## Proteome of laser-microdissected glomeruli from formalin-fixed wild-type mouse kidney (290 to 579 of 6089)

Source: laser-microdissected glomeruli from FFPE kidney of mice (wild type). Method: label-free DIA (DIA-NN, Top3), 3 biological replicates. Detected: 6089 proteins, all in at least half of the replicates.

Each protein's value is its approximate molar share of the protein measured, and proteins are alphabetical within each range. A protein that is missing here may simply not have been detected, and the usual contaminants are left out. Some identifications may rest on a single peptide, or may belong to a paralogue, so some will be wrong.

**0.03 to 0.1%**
* Acaa1b/Acaa1a
* Acadm
* Acads
* Aco1
* Acot2
* Acox1
* Acss1
* Actr3
* Acy3
* Ahcy
* Aifm1
* Ak1
* Akr1c21
* Akr7a2
* Aldh6a1
* Anp32a
* Anpep
* Anxa4
* Anxa6
* Ap1b1
* Ap2a2
* Arhgef17
* Arpc1a
* Asl
* Atp2a2
* Atp5mk
* Atp5pd
* Atp6v1a
* Atp6v1b2
* Auh
* Bcat2
* Bsg
* Ca15
* Ca2
* Calb1
* Capzb
* Cbr1
* Cbr3
* Cct3
* Cct4
* Cct6a
* Cd2ap
* Cda
* Cdh16
* Chchd2
* Ckb
* Ckmt1
* Clta
* Col18a1
* Comt
* Cotl1
* Cox7a2
* Cox7c
* Cryz
* Cspg4
* Ctbp2
* Ctsz
* Cyb5a
* Cyb5b
* Cyc1
* Dbt
* Dctn2
* Ddah1
* Ddah2
* Ddx39b
* Ddx3y/D1Pas1/Ddx3x
* Decr1
* Dld
* Dsp
* Dstn
* Dync1h1
* Dync1i2
* Efnb1
* Ehd1
* Ehhadh
* Eif3j2/Eif3j1
* Etfa
* Etfdh
* F11r
* Fh
* Fhl2
* Fkbp1a
* Flnb
* Fmr1
* G3bp1
* Ganab
* Gatm
* Gimap4
* Gk
* Got1
* Gpd1
* Gpi
* Gpx1
* Grpel1
* Gsr
* Gsta4
* Gstm1
* Gstm5
* Hadhb
* Hdgf
* Hint1
* Hint2
* Hmgb1/Hmgb2
* Hnrnpa0
* Hnrnpa1
* Hnrnpab
* Hnrnpc
* Hnrnpf
* Hnrnpul2
* Hp1bp3
* Hsd17b10
* Hsd17b4
* Hspa4
* Icam2
* Idh3a
* Immt
* Iqgap1
* Isg15
* Itga3
* Ivd
* Kirrel1
* Kpnb1
* Lama2
* Lap3
* Lrpprc
* Lypla1
* Macroh2a1
* Magi2
* Map4
* Marcksl1
* Matr3
* Mcam
* Mccc1
* Mrps25
* Msra
* Mtarc2
* Mtatp8
* Mtco2
* Mthfd1
* Myadm
* Myl1/Myl3
* Myl9
* Ndrg1
* Ndufa4
* Ndufb8
* Ndufs1
* Ndufs3
* Nedd8
* Niban2
* Nme1
* Nphs2
* Nptn
* Nsf
* Nsfl1c
* Oat
* Otub1
* Pah
* Pak2
* Pard3b
* Parva
* Pawr
* Pbld1/Pbld2
* Pck1
* Pdia4
* Pecam1
* Pgd
* Pkm
* Plec
* Ppp1cb
* Ppp2r1a
* Prdx3
* Psma4
* Psmb1
* Psmb2
* Psmb6
* Pygb/Pygm
* Q91V76 – Ester hydrolase C11orf54 homolog
* Qdpr
* Rab1b/Rab1a
* Rab35
* Rab5a/Rab5b/Rab5c
* Rab7a
* Rab8a
* Rabl3
* Rbm14
* Rbmxl1/Rbmx
* Rhpn1
* Rpl10l/Rpl10
* Rpl17
* Rpl23a
* Rpl27
* Rpl28
* Rpl31
* Rpl35a
* Rpl38
* Rpl4
* Rpl5
* Rpl7a
* Rplp0
* Rpn1
* Rps10
* Rps15a
* Rps16
* Rps19
* Rps20
* Rps23
* Rps3a
* Rps6
* Rpsa
* Rrbp1
* S100a13
* Sardh
* Sarnp
* Sdha
* Sdhb
* Septin11
* Septin2
* Set
* Slc25a1
* Slc34a1
* Slc5a2
* Snd1
* Sod2
* Sorbs2
* Srsf1
* Srsf3
* Stx12
* Suclg1
* Sun2
* Taldo1
* Tcp1
* Tgfb1i1
* Thsd7a
* Tkt
* Tmpo
* Tnc
* Tns3
* Trim28
* Uqcrb
* Uqcrfs1
* Vdac1
* Vdac2
* Ybx1
* Ywhah
* Zyx

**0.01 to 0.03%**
* Actr1a
* Actr2
* Aldh1l1
* Alyref
* Blvra
* Cct5
* Cct8
* Ddost
* Dlat
* Epb41l2
* Fbl
* Fbll1
* Fubp1
* Gpx4
* Hgd
* Hk1
* Lamb1
* Lman1
* Nampt
* Nt5e
* Oxct1
* Palld
* Pdhb
* Ppp1r12a
* Psma5
* Psma7
* Ptma
* Pura
* Purb
* Q8C3W1 – Uncharacterized protein C1orf198 homolog
* Rasip1
* Ren2/Ren1
* Rhoc/Rhoa/Rhob
* Rpl30
* Rps28
* Septin9
* Sf3b1
* Susd2
* Tmem109
* Tmsb4x
* Ubxn7
* Upf1
* Usp5
* Wasl
* Wdr1